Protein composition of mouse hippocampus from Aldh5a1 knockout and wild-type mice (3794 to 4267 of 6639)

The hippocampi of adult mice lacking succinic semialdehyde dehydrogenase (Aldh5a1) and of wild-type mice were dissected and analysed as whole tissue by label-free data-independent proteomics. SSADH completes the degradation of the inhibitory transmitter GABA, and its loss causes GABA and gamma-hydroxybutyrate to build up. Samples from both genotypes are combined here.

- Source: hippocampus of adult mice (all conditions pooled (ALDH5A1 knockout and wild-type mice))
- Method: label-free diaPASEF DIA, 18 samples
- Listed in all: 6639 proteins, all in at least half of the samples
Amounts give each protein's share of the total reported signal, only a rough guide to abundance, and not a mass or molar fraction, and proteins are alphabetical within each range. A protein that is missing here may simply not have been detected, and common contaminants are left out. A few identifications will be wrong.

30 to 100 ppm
Palmitoyl-protein thioesterase ABHD10, mitochondrial (Abhd10); Alpha/beta hydrolase domain-containing protein 17B (Abhd17b); Disintegrin and metalloproteinase domain-containing protein 23 (Adam23); Axin interactor, dorsalization-associated protein (Aida); Adherens junction-associated protein 1 (Ajap1); Arfaptin-1 (Arfip1); Rho GTPase-activating protein 26 (Arhgap26); Rho guanine nucleotide exchange factor 12 (Arhgef12); AT-rich interactive domain-containing protein 1B (Arid1b); ADP-ribosylation factor-like protein 2 (Arl2); ATP synthase mitochondrial F1 complex assembly factor 1 (Atpaf1); B-cell receptor-associated protein 31 (Bcap31); Branched-chain-amino-acid aminotransferase, mitochondrial (Bcat2); BCL11 transcription factor A (Bcl11a); Protein bicaudal D homolog 2 (Bicd2); Voltage-dependent L-type calcium channel subunit beta-2 (Cacnb2); Voltage-dependent calcium channel gamma-2 subunit (Cacng2); Calcium/calmodulin-dependent protein kinase II inhibitor 2 (Camk2n2); Coiled-coil domain-containing protein 177 (Ccdc177); Coiled-coil domain-containing protein 9 (Ccdc9); Rab proteins geranylgeranyltransferase component A 1 (Chm); Charged multivesicular body protein 6 (Chmp6); Probable cytosolic iron-sulfur protein assembly protein CIAO1 (Ciao1); COMM domain-containing protein 4 (Commd4).
COP9 signalosome complex subunit 7b (Cops7b); Cleavage and polyadenylation specificity factor subunit 2 (Cpsf2); Cysteine sulfinic acid decarboxylase (Csad); Di-N-acetylchitobiase (Ctbs); Beta-catenin-like protein 1 (Ctnnbl1); RNA polymerase-associated protein CTR9 homolog (Ctr9); unspecific monooxygenase (Cyp2j9); Nucleolar RNA helicase 2 (Ddx21); Diacylglycerol kinase delta (Dgkd); ATP-dependent RNA helicase DHX15 (Dhx15); Disco-interacting protein 2 homolog B (Dip2b); DnaJ homolog subfamily B member 14 (Dnajb14); Dynein axonemal light chain 1 (Dnal1); Dipeptidyl peptidase 2 (Dpp7); Dystrobrevin beta (Dtnb); Dynein light chain Tctex-type 3 (Dynlt3); EEF1A lysine methyltransferase 2 (Eef1akmt2); Translation initiation factor eIF2B subunit alpha (Eif2b1); Epsin-2 (Epn2); Ergosterol biosynthetic protein 28 homolog (Erg28); Family with sequence similarity 171, member A1 (Fam171a1); Protein FAM98A (Fam98a); Filamin-B (Flnb); Forkhead box protein G1 (Foxg1).
Forkhead box protein K1 (Foxk1); Trifunctional purine biosynthetic protein adenosine-3 (Gart); Stalled ribosome sensor GCN1 (Gcn1); Geranylgeranyl pyrophosphate synthase (Ggps1); Glucosamine-6-phosphate deaminase 2 (Gnpda2); Golgi-associated PDZ and coiled-coil motif-containing protein (Gopc); Glypican-5 (Gpc5); Prosaposin receptor GPR37 (Gpr37); Alanine aminotransferase 1 (Gpt); Protein Aster-B (Gramd1b); Histone deacetylase 4 (Hdac4); E3 ubiquitin-protein ligase HECW1 (Hecw1); Probable E3 ubiquitin-protein ligase HERC4 (Herc4); Hexosaminidase D (Hexd); Hydroxymethylglutaryl-CoA synthase, mitochondrial (Hmgcs2); Histamine N-methyltransferase (Hnmt); Islet cell autoantigen 1 (Ica1); NF-kappa-B essential modulator (Ikbkg); Interleukin-18 (Il18); Importin-11 (Ipo11); Integrin alpha-V (Itgav); Integrin beta-8 (Itgb8); Inositol 1,4,5-trisphosphate-gated calcium channel ITPR2 (Itpr2); Junctional adhesion molecule C (Jam3).
Junction plakoglobin (Jup); G protein-activated inward rectifier potassium channel 2 (Kcnj6); Kynurenine--oxoglutarate transaminase 1 (Kyat1); Laminin subunit gamma-1 (Lamc1); La-related protein 4 (Larp4); Lipid droplet-associated hydrolase (Ldah); LETM1 domain-containing protein 1 (Letmd1); Lysophosphatidylcholine acyltransferase 1 (Lpcat1); Lysophospholipid acyltransferase LPCAT4 (Lpcat4); Volume-regulated anion channel subunit LRRC8A (Lrrc8a); Leucine rich repeat (in FLII) interacting protein 1 (Lrrfip1); Protein LZIC (Lzic); ADP-ribose glycohydrolase MACROD1 (Macrod1); Membrane-associated guanylate kinase, WW and PDZ domain-containing protein 1 (Magi1); Mannosyl-oligosaccharide 1,2-alpha-mannosidase IB (Man1a2); Dual specificity mitogen-activated protein kinase kinase 7 (Map2k7); Microtubule-associated serine/threonine-protein kinase 4 (Mast4); E3 ubiquitin-protein ligase MIB1 (Mib1); Calcium uptake protein 1, mitochondrial (Micu1); Mitochondrial intermediate peptidase (Mipep); Malonyl-CoA decarboxylase, mitochondrial (Mlycd); Methylmalonic aciduria type A homolog, mitochondrial (Mmaa); Large ribosomal subunit protein mL54 (Mrpl54); Small ribosomal subunit protein uS11m (Mrps11).
Small ribosomal subunit protein bS21m (Mrps21); Protein misato homolog 1 (Msto1); NADH-ubiquinone oxidoreductase chain 2 (mt-Nd2); Transcription termination factor 2, mitochondrial (Mterf2); Myogenesis-regulating glycosidase (Myorg); Nucleolar protein 16 (Nop16); RNA-binding protein Nova-2 (Nova2); N-acetylneuraminate lyase (Npl); 7-methylguanosine phosphate-specific 5'-nucleotidase (Nt5c3b); Netrin-G1 (Ntng1); FMR1-interacting protein NUFIP2 (Nufip2); Oxysterol-binding protein-related protein 8 (Osbpl8); Protocadherin 17 (Pcdh17); Neuroendocrine convertase 2 (Pcsk2); Phosducin-like protein 3 (Pdcl3); PIH1 domain-containing protein 1 (Pih1d1); Peptidyl-prolyl cis-trans isomerase NIMA-interacting 4 (Pin4); Proteasome maturation protein (Pomp); Protein phosphatase 1L (Ppm1l); Protein phosphatase PTC7 homolog (Pptc7); U4/U6 small nuclear ribonucleoprotein Prp31 (Prpf31); Pre-mRNA-processing factor 40 homolog A (Prpf40a); Protein PRRC1 (Prrc1); Prostaglandin E synthase 2 (Ptges2).
Prostaglandin F2 receptor negative regulator (Ptgfrn); Phosphatidylglycerophosphatase and protein-tyrosine phosphatase 1 (Ptpmt1); Pumilio homolog 2 (Pum2); Rab11 family-interacting protein 2 (Rab11fip2); Rab11 family-interacting protein 5 (Rab11fip5); Ral GTPase-activating protein subunit beta (Ralgapb); RNA guanine-N7 methyltransferase activating subunit (Ramac); Ras GTPase-activating protein 1 (Rasa1); Repulsive guidance molecule A (Rgma); Rho-related GTP-binding protein RhoG (Rhog); Regulator of MON1-CCZ1 complex (Rmc1); E3 ubiquitin-protein ligase RMND5A (Rmnd5a); RING finger protein 141 (Rnf141); RUS family member 1 (Rusf1); RWD domain-containing protein 4 (Rwdd4); Ribosome maturation protein SBDS (Sbds); Secernin-3 (Scrn3); Stromal cell-derived factor 2-like protein 1 (Sdf2l1); Translocation protein SEC62 (Sec62); Sentrin-specific protease 3 (Senp3); Actin-histidine N-methyltransferase (Setd3); Sodium-dependent phosphate transporter 1 (Slc20a1); Peroxisomal membrane protein PMP34 (Slc25a17); Mitochondrial adenyl nucleotide antiporter SLC25A25 (Slc25a25).
Mitochondrial basic amino acids transporter (Slc25a29); SWI/SNF-related matrix-associated actin-dependent regulator of chromatin subfamily A member 2 (Smarca2); Structural maintenance of chromosomes protein 3 (Smc3); SNF-related serine/threonine-protein kinase (Snrk); Son DNA binding protein (Son); Sortilin-related receptor (Sorl1); Spastin (Spast); Cytospin-B (Specc1); Spondin-1 (Spon1); Stathmin-2 (Stmn2); Spermatid perinuclear RNA-binding protein (Strbp); Synaptophysin-like protein 1 (Sypl1); Synaptotagmin-11 (Syt11); TBC1 domain family member 17 (Tbc1d17); Teneurin-4 (Tenm4); THO complex subunit 3 (Thoc3); Talin-1 (Tln1); Transmembrane and coiled-coil domains protein 1 (Tmcc1); Trafficking protein particle complex subunit 11 (Trappc11); Tetratricopeptide repeat protein 9C (Ttc9c); Alpha-tocopherol transfer protein-like (Ttpal); Thioredoxin domain-containing protein 15 (Txndc15); Ubiquitin conjugation factor E4 (Ube4a); Syndetin (Vps50).
Palmitoyltransferase ZDHHC17 (Zdhhc17); Zinc finger FYVE domain-containing protein 1 (Zfyve1); CAAX prenyl protease 1 homolog (Zmpste24); Protein zyg-11 homolog B (Zyg11b).

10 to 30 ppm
ATP-binding cassette sub-family B member 10, mitochondrial (Abcb10); ATP-binding cassette sub-family B member 6 (Abcb6); ATP-binding cassette sub-family F member 3 (Abcf3); Proteasomal ubiquitin receptor ADRM1 (Adrm1); Adenylosuccinate synthetase isozyme 1 (Adss1); Actin filament-associated protein 1 (Afap1); Uncharacterized protein C11orf96 homolog (Ag2); AHNAK nucleoprotein (Ahnak); GDP-Man:Man(3)GlcNAc(2)-PP-Dol alpha-1,2-mannosyltransferase (Alg11); Anaphase-promoting complex subunit 1 (Anapc1); Ankyrin repeat and MYND domain-containing protein 2 (Ankmy2); AP-1 complex subunit sigma-2 (Ap1s2); Methylthioribulose-1-phosphate dehydratase (Apip); Brefeldin A-inhibited guanine nucleotide-exchange protein 1 (Arfgef1); Rho GTPase-activating protein 21 (Arhgap21); ADP-ribosylation factor-like protein 6 (Arl6); Calcium-transporting ATPase type 2C member 1 (Atp2c1); Ataxin-7-like protein 3B (Atxn7l3b).
Beta-1,3-glucosyltransferase (B3glct); Beta-1,4-glucuronyltransferase 1 (B4gat1); Basal cell adhesion molecule (Bcam); Breast carcinoma-amplified sequence 1 homolog (Bcas1); BET1 homolog (Bet1); BCL2/adenovirus E1B 19 kDa protein-interacting protein 3-like (Bnip3l); Bcl-2-related ovarian killer protein (Bok); BLOC-1-related complex subunit 5 (Borcs5); Lys-63-specific deubiquitinase BRCC36 (Brcc3); BMP/retinoic acid-inducible neural-specific protein 3 (Brinp3); Voltage-dependent calcium channel subunit alpha-2/delta-2 (Cacna2d2); Calcium-binding and coiled-coil domain-containing protein 1 (Calcoco1); Calcium/calmodulin-dependent protein kinase type 1 (Camk1); Guided entry of tail-anchored proteins factor CAMLG (Camlg); Calmodulin regulated spectrin-associated protein 1 (Camsap1); Caveolae-associated protein 1 (Cavin1); E3 ubiquitin-protein ligase CBL (Cbl); Coiled-coil and C2 domain-containing protein 1A (Cc2d1a).
Coiled-coil domain-containing protein 124 (Ccdc124); Coiled-coil domain-containing protein 25 (Ccdc25); Girdin (Ccdc88a); Cyclin-K (Ccnk); Hsp90 co-chaperone Cdc37-like 1 (Cdc37l1); Cyclin-dependent kinase 17 (Cdk17); Cilia- and flagella-associated protein 36 (Cfap36); Putative glutathione-specific gamma-glutamylcyclotransferase 2 (Chac2); Chromodomain helicase DNA binding protein 3 (Chd3); N-chimaerin (Chn1); H(+)/Cl(-) exchange transporter 6 (Clcn6); H(+)/Cl(-) exchange transporter 7 (Clcn7); Clavesin-2 (Clvs2); CCR4-NOT transcription complex subunit 2 (Cnot2); CCR4-NOT transcription complex subunit 4 (Cnot4); CCR4-NOT transcription complex subunit 7 (Cnot7); Consortin (Cnst); Contactin-2 (Cntn2).
Contactin-associated protein-like 4 (Cntnap4); Conserved oligomeric Golgi complex subunit 4 (Cog4); COMM domain-containing protein 6 (Commd6); Cytoplasmic polyadenylation element binding protein 3 (Cpeb3); Cellular retinoic acid-binding protein 1 (Crabp1); Protein cereblon (Crbn); Peroxisomal carnitine O-octanoyltransferase (Crot); Cleavage stimulation factor subunit 1 (Cstf1); Spliceosome-associated protein CWC27 homolog (Cwc27); DCN1-like protein 2 (Dcun1d2); DDHD domain containing 1 (Ddhd1); DENN domain-containing protein 1A (Dennd1a); DENN domain-containing protein 4B (Dennd4b); Deoxyguanosine kinase, mitochondrial (Dguok); Protein diaphanous homolog 2 (Diaph2); Dip2c protein (Dip2c); Disks large-associated protein 2 (Dlgap2); Disks large-associated protein 3 (Dlgap3).
Dystrophin (Dmd); DmX-like protein 1 (Dmxl1); Dual specificity protein phosphatase 15 (Dusp15); Elongation factor-like GTPase 1 (Efl1); Epidermal growth factor receptor (Egfr); EH domain-binding protein 1 (Ehbp1); Eukaryotic translation initiation factor 4E type 2 (Eif4e2); ER membrane protein complex subunit 10 (Emc10); Protein 4.1 (Epb41); Ephrin type-B receptor 3 (Ephb3); Exocyst complex component 5 (Exoc5); Exosome complex component RRP41 (Exosc4); Protein FAM171A2 (Fam171a2); Glycosaminoglycan xylosylkinase (Fam20b); Protein FAM210A (Fam210a); Protein FAM234A (Fam234a); Protein FAM81A (Fam81a); Fatty acyl-CoA reductase 1 (Far1).
Adrenodoxin, mitochondrial (Fdx1); Fibroblast growth factor receptor 3 (Fgfr3); Pre-mRNA 3'-end-processing factor FIP1 (Fip1l1); Formin-like protein 3 (Fmnl3); Protein farnesyltransferase/geranylgeranyltransferase type-1 subunit alpha (Fnta); FSD1-like protein (Fsd1l); Alpha-ketoglutarate-dependent dioxygenase FTO (Fto); FMR1 autosomal homolog 2 (Fxr2); Glutamyl-tRNA(Gln) amidotransferase subunit B, mitochondrial (Gatb); Lysosomal acid glucosylceramidase (Gba1); Beta-galactosidase (Glb1); Glycine dehydrogenase (decarboxylating), mitochondrial (Gldc); Glutaredoxin-2, mitochondrial (Glrx2); Mannose-1-phosphate guanylyltransferase regulatory subunit alpha (Gmppa); N-acetylglucosamine-6-sulfatase (Gns); Golgin subfamily A member 7B (GOLGA7B); GPI-anchor transamidase component GPAA1 (Gpaa1); Glypican-6 (Gpc6).
G-protein coupled receptor family C group 5 member B (Gprc5b); G protein-regulated inducer of neurite outgrowth 3 (Gprin3); Glutamate receptor ionotropic, kainate 2 (Grik2); Beta-glucuronidase (Gusb); Protein Hikeshi (Hikeshi); High mobility group protein HMG-I/HMG-Y (Hmga1); Basement membrane-specific heparan sulfate proteoglycan core protein (Hspg2); Intraflagellar transport protein 25 homolog (Ift25); Insulin-like growth factor-binding protein 4 (Igfbp4); Immunity-related GTPase family M protein 1 (Irgm1); Integrin beta-5 (Itgb5); Protein jagunal homolog 1 (Jagn1); Potassium voltage-gated channel subfamily A member 6 (Kcna6); Voltage-gated potassium channel subunit beta-1 (Kcnab1); Voltage-gated potassium channel KCNC1 (Kcnc1); Voltage-gated potassium channel KCNC3 (Kcnc3); Calcium-activated potassium channel subunit alpha-1 (Kcnma1); Potassium channel tetramerisation domain containing 1 (Kctd1).
ER lumen protein-retaining receptor 1 (Kdelr1); Kinase suppressor of Ras 2 (Ksr2); Laminin subunit beta-1 (Lamb1); Ragulator complex protein LAMTOR2 (Lamtor2); Low-density lipoprotein receptor-related protein 1B (Lrp1b); Leucine zipper protein 1 (Luzp1); Membrane-associated guanylate kinase, WW and PDZ domain-containing protein 3 (Magi3); Mitogen-activated protein kinase kinase kinase 10 (Map3k10); Mitogen-activated protein kinase kinase kinase kinase 3 (Map4k3); Microtubule-associated protein 9 (Map9); MAM domain-containing glycosylphosphatidylinositol anchor protein 2 (Mdga2); Protein MEMO1 (Memo1); Mitoguardin 1 (Miga1); Methylthioribose-1-phosphate isomerase (Mri1); Large ribosomal subunit protein uL2m (Mrpl2); Large ribosomal subunit protein mL41 (Mrpl41); Large ribosomal subunit protein mL42 (Mrpl42); Small ribosomal subunit protein uS12m (Mrps12).
Small ribosomal subunit protein mS27 (Mrps27); Small ribosomal subunit protein mS31 (Mrps31); Small ribosomal subunit protein uS7m (Mrps7); Methionine-R-sulfoxide reductase B2, mitochondrial (Msrb2); S-methyl-5'-thioadenosine phosphorylase (Mtap); NADH-ubiquinone oxidoreductase chain 5 (Mtnd5); Poly(A) RNA polymerase, mitochondrial (Mtpap); Protein MTSS 2 (Mtss2); Mitochondrial ubiquitin ligase activator of NFKB 1 (Mul1); Mevalonate kinase (Mvk); NAC-alpha domain-containing protein 1 (Nacad); Protein NATD1 (Natd1); Protein kinase C-binding protein NELL2 (Nell2); Merlin (Nf2); Neuroligin 4-like (Nlgn4l); Nuclear receptor-binding protein (Nrbp1); 5'(3')-deoxyribonucleotidase, mitochondrial (Nt5m); Nucleobindin-2 (Nucb2).
Nucleoporin 205 (Nup205); Nuclear pore complex protein Nup214 (Nup214); Nucleoporin p58/p45 (Nup58); Neuronal tyrosine-phosphorylated phosphoinositide-3-kinase adapter 1 (Nyap1); Opioid growth factor receptor-like protein 1 (Ogfrl1); Protein OSCP1 (Oscp1); Esterase OVCA2 (Ovca2); Oxidoreductase NAD-binding domain-containing protein 1 (Oxnad1); Phosphoprotein associated with glycosphingolipid-enriched microdomains 1 (Pag1); Paralemmin-3 (Palm3); 2',5'-phosphodiesterase 12 (Pde12); PDZ and LIM domain protein 1 (Pdlim1); Protein pelota homolog (Pelo); Peroxisomal targeting signal 1 receptor (Pex5); Phagosome assembly factor 1 (Phaf1); PHD finger-like domain-containing protein 5A (Phf5a); Phosphorylase b kinase regulatory subunit alpha, skeletal muscle isoform (Phka1); Phosphatidylinositol 4-kinase beta (Pi4kb).
Phosphatidylinositol 4,5-bisphosphate 3-kinase catalytic subunit alpha isoform (Pik3ca); 1-phosphatidylinositol 4,5-bisphosphate phosphodiesterase gamma-1 (Plcg1); Pleckstrin homology domain-containing family A member 1 (Plekha1); Pleckstrin homology domain containing, family A member 5 (Plekha5); Phospholipid phosphatase-related protein type 1 (Plppr1); Plastin-1 (Pls1); Plexin-C1 (Plxnc1); Plexin-D1 (Plxnd1); Polyribonucleotide nucleotidyltransferase 1, mitochondrial (Pnpt1); DNA polymerase beta (Polb); DNA-directed RNA polymerases I, II, and III subunit RPABC3 (Polr2h); Amidophosphoribosyltransferase (Ppat); Protein phosphatase Mn(2+)-dependent 1K (Ppm1k); Protoporphyrinogen oxidase (Ppox); Protein phosphatase 1 regulatory subunit 3F (Ppp1r3f); Serine/threonine-protein phosphatase 4 regulatory subunit 3A (Ppp4r3a); Proteasome activator complex subunit 3 (Psme3); Receptor-type tyrosine-protein phosphatase-like N (Ptprn).
Pumilio homolog 1 (Pum1); Geranylgeranyl transferase type-2 subunit beta (Rabggtb); Ras-related C3 botulinum toxin substrate 2 (Rac2); mRNA export factor (Rae1); Ran-binding protein 6 (Ranbp6); Ran-binding protein 9 (Ranbp9); Rap guanine nucleotide exchange factor-like 1 (Rapgefl1); RAS guanyl-releasing protein 1 (Rasgrp1); Ras association domain-containing protein 2 (Rassf2); Splicing factor 45 (Rbm17); RNA-binding protein 24 (Rbm24/Rbm38); RalBP1-associated Eps domain-containing protein 1 (Reps1); RILP-like protein 1 (Rilpl1); Rho family-interacting cell polarization regulator 1 (Ripor1); GTP-binding protein Rit2 (Rit2); Regulator of microtubule dynamics protein 1 (Rmdn1); E3 ubiquitin-protein ligase RING2 (Rnf2); E3 ubiquitin-protein ligase BRE1A (Rnf20).
E3 ubiquitin-protein ligase RNF25 (Rnf25); Regulation of nuclear pre-mRNA domain-containing protein 1A (Rprd1a); Ribosomal protein S6 kinase alpha-4 (Rps6ka4); Ribonucleoside-diphosphate reductase large subunit (Rrm1); Protein S100-A4 (S100a4); Sacsin (Sacs); Deoxynucleoside triphosphate triphosphohydrolase SAMHD1 (Samhd1); Histone deacetylase complex subunit SAP18 (Sap18); Store-operated calcium entry-associated regulatory factor (Saraf); Sarcosine dehydrogenase, mitochondrial (Sardh); SR-related and CTD-associated factor 8 (Scaf8); Syndecan-4 (Sdc4); Succinate dehydrogenase assembly factor 2, mitochondrial (Sdhaf2); Protein transport protein Sec16A (Sec16a); SEC24 homolog D, COPII coat complex component (Sec24d); Nucleoporin SEH1 (Seh1l); Thioredoxin reductase-like selenoprotein T (Selenot); Neuroserpin (Serpini1).
Seizure protein 6 (Sez6); Splicing factor 3A subunit 2 (Sf3a2); Serine hydroxymethyltransferase, cytosolic (Shmt1); Leucine-rich repeat protein SHOC-2 (Shoc2); Superkiller complex protein 8 (Skic8); Mitochondrial coenzyme A transporter SLC25A42 (Slc25a42); Zinc transporter 6 (Slc30a6); High affinity copper uptake protein 1 (Slc31a1); SWI/SNF-related matrix-associated actin-dependent regulator of chromatin subfamily A member 5 (Smarca5); SWI/SNF-related matrix-associated actin-dependent regulator of chromatin subfamily B member 1 (Smarcb1); SWI/SNF-related matrix-associated actin-dependent regulator of chromatin subfamily D member 3 (Smarcd3); Gamma-synuclein (Sncg); Son of sevenless homolog 1 (Sos1); Spermatogenesis-associated protein 2-like protein (Spata2l); SPATS2-like protein (Spats2l); Cytospin-A (Specc1l); A-kinase anchor protein SPHKAP (Sphkap); Protein spinster homolog 1 (Spns1).
Spectrin beta chain (Sptb); Serrate RNA effector molecule homolog (Srrt); Serine and arginine-rich splicing factor 11 (Srsf11); Single-stranded DNA-binding protein 2 (Ssbp2); RNA polymerase II subunit A C-terminal domain phosphatase SSU72 (Ssu72); StAR-related lipid transfer protein 5 (Stard5); Metalloreductase STEAP3 (Steap3); Stromal interaction molecule 2 (Stim2); Serine/threonine-protein kinase 38 (Stk38); Syntaxin-8 (Stx8); Nesprin-1 (Syne1); Synergin gamma (Synrg); TGF-beta-activated kinase 1 and MAP3K7-binding protein 1 (Tab1); Protachykinin-1 (Tac1); Transforming, acidic coiled-coil containing protein 1 (Tacc1); TBC1 domain family member 10A (Tbc1d10a); TBC1 domain family member 15 (Tbc1d15); Transcription factor 4 (Tcf4).
Teneurin-3 (Tenm3); THO complex subunit 1 (Thoc1); THO complex subunit 6 homolog (Thoc6); tRNA (guanine(6)-N(2))-methyltransferase THUMP3 (Thumpd3); Transmembrane protein 132A (Tmem132a); Transmembrane protein 198 (Tmem198); Transmembrane protein with metallophosphoesterase domain (Tmppe); DNA topoisomerase 3-beta-1 (Top3b); Thiopurine S-methyltransferase (Tpmt); Trafficking protein particle complex 8 (Trappc8); Triple functional domain protein (Trio); Tuberin (Tsc2); Tetratricopeptide repeat protein 9A (Ttc9); Tubby protein (Tub); UMAP1-MVP12 associated (UMA) domain containing 1 (Umad1); Uridine 5'-monophosphate synthase (Umps); Ubiquinol-cytochrome c reductase complex assembly factor 2 (Uqcc2); Ubiquitin carboxyl-terminal hydrolase 39 (Usp39).
Valine--tRNA ligase, mitochondrial (Vars2); Guanine nucleotide exchange factor VAV3 (Vav3); Vacuolar ATPase assembly protein VMA22 (Vma22); Vacuolar protein sorting-associated protein 37A (Vps37a); Actin-binding protein WASF3 (Wasf3); WASH complex subunit 4 (Washc4); WW domain-binding protein 11 (Wbp11); WD repeat-containing protein 11 (Wdr11); Tyrosine--tRNA ligase, mitochondrial (Yars2); Zinc finger and BTB domain-containing protein 20 (Zbtb20); Protein archease (Zbtb8os); Palmitoyltransferase ZDHHC5 (Zdhhc5); Zinc finger protein 638 (Zfp638); Zinc finger SWIM domain-containing protein 8 (Zswim8).